Sus scrofa USF1 (Uncharacterized protein)

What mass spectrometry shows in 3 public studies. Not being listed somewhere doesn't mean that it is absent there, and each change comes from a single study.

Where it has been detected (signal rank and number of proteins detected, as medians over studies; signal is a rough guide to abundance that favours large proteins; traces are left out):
lung [rank 2700 of 6100 (1 study)]
granulosa cells [rank 2200 of 4300 (1 study)]
pancreatic ductal organoids [rank 5300 of 8300 (1 study)]